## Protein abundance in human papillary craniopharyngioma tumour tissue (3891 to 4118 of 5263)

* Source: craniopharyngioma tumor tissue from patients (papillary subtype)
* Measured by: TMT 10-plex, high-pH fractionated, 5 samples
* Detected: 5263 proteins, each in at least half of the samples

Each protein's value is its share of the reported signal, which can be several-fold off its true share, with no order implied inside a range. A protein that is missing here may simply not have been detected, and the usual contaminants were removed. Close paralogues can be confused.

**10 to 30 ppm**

| gene or accession | protein name |
| --- | --- |
| A3R0T7 | Liver histone H1e |
| A8K237 | NADH-cytochrome b5 reductase |
| A8K4A1 | Integrator complex subunit 4 |
| A8K6L3 | cDNA FLJ76883, highly similar to Homo sapiens FKSG44 gene (FKSG44), mRNA |
| A8K7H4 | Origin recognition complex subunit 4 |
| A8K946 | mRNA cap guanine-N7 methyltransferase |
| A8KAH1 | cDNA FLJ75839, highly similar to Homo sapiens phosphatidylserine synthase 1 (PTDSS1), mRNA |
| AASDHPPT | L-aminoadipate-semialdehyde dehydrogenase-phosphopantetheinyl transferase |
| ABCA1 | ATP-binding cassette, sub-family A (ABC1), member 1 |
| ABCB1 | ATP-binding cassette, sub-family B (MDR/TAP), member 1 |
| ADCY7 | Adenylate cyclase type 7 |
| AIFM2 | Ferroptosis suppressor protein 1 |
| AKAP13 | A-kinase anchor protein 13 |
| ANG | Angiogenin |
| ANKHD1 | Ankyrin repeat and KH domain-containing protein 1 |
| ANKRD35 | Ankyrin repeat domain-containing protein 35 |
| ANKS1A | Ankyrin repeat and SAM domain-containing protein 1A |
| AP3M2 | AP-3 complex subunit mu-2 |
| ARFGAP1 | ADP-ribosylation factor GTPase-activating protein 1 |
| ARHGEF17 | Rho guanine nucleotide exchange factor 17 |
| ARL3 | ADP-ribosylation factor-like protein 3 |
| ARMC6 | Armadillo repeat-containing protein 6 |
| B2R6W1 | cDNA, FLJ93143, highly similar to Homo sapiens complement component 7 (C7), mRNA |
| B2R7U4 | cDNA, FLJ93605, highly similar to Homo sapiens heme oxygenase (decycling) 1 (HMOX1), mRNA |
| B2R8B5 | cDNA, FLJ93820, highly similar to Homo sapiens vav 1 oncogene (VAV1), mRNA |
| B2R932 | cDNA, FLJ94187, highly similar to Homo sapiens CD99 antigen (CD99), mRNA |
| B2R9B8 | Zinc finger C2HC domain-containing protein 1A |
| B2RB57 | cDNA, FLJ95321, highly similar to Homo sapiens ATG7 autophagy related 7 homolog (S. cerevisiae) (ATG7), mRNA |
| B2RBM8 | cDNA, FLJ95596, highly similar to Homo sapiens activity-dependent neuroprotector (ADNP), mRNA |
| B2RBP7 | cDNA, FLJ95623, highly similar to Homo sapiens differentially expressed in FDCP 6 homolog (mouse) (DEF6), mRNA |
| B3KPX5 | cDNA FLJ32418 fis, clone SKMUS2000863, weakly similar to PROBABLE ASPARAGINYL-TRNA SYNTHETASE (EC 6.1.1.22) |
| B4DLL5 | cDNA FLJ53355, highly similar to Transmembrane glycoprotein NMB |
| B4DSS8 | cDNA FLJ55936, highly similar to Polypyrimidine tract-binding protein 2 |
| B4DUT2 | Protein KRI1 homolog |
| B4E0C4 | Poly [ADP-ribose] polymerase |
| B4E171 | Tetraspanin |
| B7Z2Q0 | Actin filament-associated protein 1-like 2 |
| BAIAP2L1 | BAR/IMD domain-containing adapter protein 2-like 1 |
| BCAT1 | Branched-chain-amino-acid aminotransferase, cytosolic |
| BTF3L4 | Transcription factor BTF3 homolog 4 |
| C13orf1 | Chromosome 13 open reading frame 1, isoform CRA_a |
| C6orf11 | Chromosome 6 open reading frame 11 |
| CCDC9 | Coiled-coil domain-containing protein 9 |
| CD274 | Programmed cell death 1 ligand 1 |
| CHCHD1 | Small ribosomal subunit protein mS37 |
| CHORDC1 | Cysteine and histidine-rich domain (CHORD)-containing 1, isoform CRA_c |
| CLDND1 | Claudin domain-containing protein 1 |
| CLIC3 | Chloride intracellular channel protein 3 |
| CLSTN1 | Calsyntenin-1 |
| CNBP | CCHC-type zinc finger nucleic acid binding protein |
| CNOT10 | CCR4-NOT transcription complex subunit 10 |
| CNTNAP1 | Contactin-associated protein 1 |
| COA1 | Cytochrome c oxidase assembly factor 1 homolog |
| COQ8A | Atypical kinase COQ8A, mitochondrial |
| COX20 | Cytochrome c oxidase assembly protein COX20, mitochondrial |
| CROT | Peroxisomal carnitine O-octanoyltransferase |
| CUL4A | Cullin-4A |
| CYFIP2 | Cytoplasmic FMR1-interacting protein 2 |
| CYLN2 | Cytoplasmic linker 2, isoform CRA_b |
| CYRIA | CYFIP-related Rac1 interactor A |
| DBR1 | Lariat debranching enzyme |
| DCTN5 | Dynactin subunit 5 |
| DDX3Y | DEAD (Asp-Glu-Ala-Asp) box polypeptide 3, Y-linked, isoform CRA_a |
| DENND5A | DENN domain-containing protein 5A |
| DERL1 | Derlin-1 |
| DNAAF5 | Dynein axonemal assembly factor 5 |
| DPF2 | Zinc finger protein ubi-d4 |
| DPY19L3 | Protein C-mannosyl-transferase DPY19L3 |
| DRAP1 | Dr1-associated corepressor |
| EDC3 | Enhancer of mRNA-decapping protein 3 |
| EIF1AX | Eukaryotic translation initiation factor 1A, X-chromosomal |
| EIF2B2 | Translation initiation factor eIF2B subunit beta |
| EIF2B5 | Translation initiation factor eIF2B subunit epsilon |
| ELN | Elastin |
| F10 | Coagulation factor X |
| F13B | Coagulation factor XIII B chain |
| FABP4 | Epididymis secretory protein Li 104 |
| FAM213B | Prostamide/prostaglandin F synthase |
| FCSK | L-fucose kinase |
| FEN1 | Flap endonuclease 1 |
| FKRP | Ribitol 5-phosphate transferase FKRP |
| FLJ00144 | FLJ00144 protein |
| G3BP2 | Ras-GTPase activating protein SH3 domain-binding protein 2, isoform CRA_a |
| GAL | Galanin peptides |
| GAN | Giant axonal neuropathy (Gigaxonin) |
| GBP5 | Guanylate-binding protein 5 |
| GEMIN4 | Gem-associated protein 4 |
| GLTP | Glycolipid transfer protein, isoform CRA_a |
| GNG4 | Guanine nucleotide-binding protein G(I)/G(S)/G(O) subunit gamma-4 |
| GNL2 | Nucleolar GTP-binding protein 2 |
| GZMA | Granzyme A |
| H0YHG0 | DnaJ homolog subfamily C member 14 |
| hCG_20123 | HCG20123, isoform CRA_b |
| hCG_23373 | ADP-ribosylation factor-like 2 |
| HYI | Putative hydroxypyruvate isomerase |
| IGHV4-4 | Immunoglobulin heavy variable 4-4 |
| IGL@ | IGL@ protein |
| IGLV2-11 | Immunoglobulin lambda variable 2-11 |
| IMP3 | U3 small nucleolar ribonucleoprotein protein IMP3 |
| INTS9 | Integrator complex subunit 9 |
| IRAK1 | Interleukin-1 receptor-associated kinase 1 |
| IRF9 | Interferon regulatory factor 9 |
| ITGB2 | Integrin beta |
| ITPRIP | Inositol 1,4,5-trisphosphate receptor-interacting protein |
| ITSN2 | Intersectin-2 |
| KATNB1 | Katanin p80 WD40 repeat-containing subunit B1 |
| KIAA0971 | KIAA0971, isoform CRA_b |
| KPNA4 | Importin subunit alpha-3 |
| LARP4B | La-related protein 4B |
| LOXL2 | Lysyl oxidase homolog 2 |
| LRRC40 | Leucine-rich repeat-containing protein 40 |
| LRRC8C | Volume-regulated anion channel subunit LRRC8C |
| LRWD1 | Leucine-rich repeat and WD repeat-containing protein 1 |
| LSM2 | U6 snRNA-associated Sm-like protein LSm2 |
| MAN1C1 | Mannosyl-oligosaccharide 1,2-alpha-mannosidase IC |
| MAN2B2 | Alpha-mannosidase |
| MAP2K4 | Dual specificity mitogen-activated protein kinase kinase 4 |
| MAP4K4 | Mitogen-activated protein kinase kinase kinase kinase 4 |
| MAPK14 | Mitogen-activated protein kinase |
| MARCHF5 | E3 ubiquitin-protein ligase MARCHF5 |
| MCM3 | DNA replication licensing factor MCM3 |
| MOSPD2 | Motile sperm domain-containing protein 2 |
| MRI1 | Methylthioribose-1-phosphate isomerase |
| MSH2 | DNA mismatch repair protein Msh2 |
| MTARC1 | Mitochondrial amidoxime-reducing component 1 |
| MTFP1 | Mitochondrial fission process protein 1 |
| MX2 | Interferon-induced GTP-binding protein Mx2 |
| MYO5B | Unconventional myosin-Vb |
| MYORG | Myogenesis-regulating glycosidase |
| NCALD | Neurocalcin delta, isoform CRA_a |
| NFIA | Nuclear factor 1 A-type |
| NFIB | Nuclear factor 1 |
| NFKB2 | Nuclear factor NF-kappa-B p100 subunit |
| NGFR | Tumor necrosis factor receptor superfamily member 16 |
| NIFK | MKI67 FHA domain-interacting nucleolar phosphoprotein |
| NMNAT3 | Nicotinamide/nicotinic acid mononucleotide adenylyltransferase 3 |
| NOL9 | Polynucleotide 5'-hydroxyl-kinase NOL9 |
| NRP2 | Neuropilin-2 |
| NUP37 | Nucleoporin Nup37 |
| ODF2 | Outer dense fiber protein 2 |
| OPA3 | Optic atrophy 3 protein |
| OTULINL | Inactive ubiquitin thioesterase OTULINL |
| PARN | Poly(A)-specific ribonuclease PARN |
| PARP14 | Protein mono-ADP-ribosyltransferase PARP14 |
| PCYT2 | Ethanolamine-phosphate cytidylyltransferase |
| PDLIM2 | PDZ and LIM domain protein 2 |
| PEX11B | Peroxisomal membrane protein 11B |
| PGLYRP2 | N-acetylmuramoyl-L-alanine amidase |
| PIK3C3 | Phosphatidylinositol 3-kinase catalytic subunit type 3 |
| PIP4K2B | Phosphatidylinositol 5-phosphate 4-kinase type-2 beta |
| PLD2 | Phospholipase D2 |
| PLEKHB1 | Pleckstrin homology domain containing, family B (Evectins) member 1, isoform CRA_a |
| PLXNC1 | Plexin-C1 |
| PLXND1 | Plexin-D1 |
| PNKD | Probable thioesterase PNKD |
| PPHLN1 | Periphilin-1 |
| PPIL3 | Peptidyl-prolyl cis-trans isomerase |
| PPP1R3A | Protein phosphatase 1 regulatory subunit 3A |
| PPP4R3A | Serine/threonine-protein phosphatase 4 regulatory subunit 3A |
| PPP6R2 | Serine/threonine-protein phosphatase 6 regulatory subunit 2 |
| PRTFDC1 | Phosphoribosyltransferase domain-containing protein 1 |
| PTGR1 | Prostaglandin reductase 1 |
| PTPN9 | Tyrosine-protein phosphatase non-receptor type 9 |
| PTPRN | Receptor-type tyrosine-protein phosphatase-like N |
| PTPRN2 | Receptor-type tyrosine-protein phosphatase N2 |
| PUM3 | Pumilio homolog 3 |
| Q5U0L9 | Homer homolog 3 (Drosophila) |
| Q86X69 | PON2 protein |
| QPCTL | Glutaminyl-peptide cyclotransferase-like protein |
| QPRT | Nicotinate-nucleotide pyrophosphorylase [carboxylating] |
| RAB30 | RAB30, member RAS oncogene family, isoform CRA_a |
| RAB9A | Ras-related protein Rab-9A |
| RABEP1 | Rab GTPase-binding effector protein 1 |
| RHPN2 | Rhophilin-2 |
| RIPK1 | Receptor-interacting serine/threonine-protein kinase 1 |
| RNF167 | E3 ubiquitin-protein ligase RNF167 |
| RPRD2 | Regulation of nuclear pre-mRNA domain-containing protein 2 |
| S6BGE0 | IgG H chain |
| SBF2 | Myotubularin-related protein 13 |
| SCAI | Protein SCAI |
| SCARA3 | Scavenger receptor class A member 3 |
| SDC4-ROS1_S4 | Tyrosine-protein kinase receptor |
| SEPTIN3 | Neuronal-specific septin-3 |
| SFXN2 | Sideroflexin-2 |
| SHOC2 | Leucine-rich repeat protein SHOC-2 |
| SIPA1L1 | Signal-induced proliferation-associated 1-like protein 1 |
| SLC15A4 | Solute carrier family 15 member 4 |
| SLC16A2 | Monocarboxylate transporter 8 |
| SLC25A36 | Solute carrier family 25 member 36 |
| SLC2A13 | Proton myo-inositol cotransporter |
| SLC39A11 | Zinc transporter ZIP11 |
| SLCO2A1 | Solute carrier organic anion transporter family member 2A1 |
| SMARCC1 | SWI/SNF related, matrix associated, actin dependent regulator of chromatin, subfamily c, member 1 |
| SNX4 | Sorting nexin-4 |
| SP3 | Transcription factor Sp3 |
| STK11IP | Serine/threonine-protein kinase 11-interacting protein |
| STRA6 | Receptor for retinol uptake STRA6 |
| SYNGR3 | Synaptogyrin-3 |
| TBC1D2B | TBC1 domain family member 2B |
| TBC1D5 | TBC1 domain family member 5 |
| TFCP2 | Alpha-globin transcription factor CP2 |
| THBS4 | Thrombospondin-4 |
| THOC1 | THO complex subunit 1 |
| THSD4 | Thrombospondin type-1 domain-containing protein 4 |
| TMEM14C | Transmembrane protein 14C, isoform CRA_a |
| TOM1L1 | TOM1-like protein 1 |
| TRABD | TraB domain-containing protein |
| TRIO | Triple functional domain protein |
| TRUB1 | Pseudouridylate synthase TRUB1 |
| TSHB | Thyroid stimulating hormone beta subunit |
| TUSC3 | Dolichyl-diphosphooligosaccharide--protein glycosyltransferase subunit TUSC3 |
| UBR5 | E3 ubiquitin-protein ligase UBR5 |
| UNC93B1 | Protein unc-93 homolog B1 |
| USE1 | Vesicle transport protein USE1 |
| USP10 | Ubiquitin carboxyl-terminal hydrolase 10 |
| USP24 | Ubiquitin carboxyl-terminal hydrolase 24 |
| UTP18 | U3 small nucleolar RNA-associated protein 18 homolog |
| UTP4 | U3 small nucleolar RNA-associated protein 4 homolog |
| VANGL1 | Vang-like protein 1 |
| VEZF1 | Vascular endothelial zinc finger 1 |
| VLDLR | Very low-density lipoprotein receptor |
| VTA1 | Vacuolar protein sorting-associated protein VTA1 homolog |
| VTI1A | Vesicle transport through interaction with t-SNAREs homolog 1A |
| WDR43 | WD repeat-containing protein 43 |
| WDR48 | Testicular tissue protein Li 224 |
| YAP1 | Transcriptional coactivator YAP1 |
| ZFPL1 | Zinc finger protein-like 1 |
| ZNF326 | DBIRD complex subunit ZNF326 |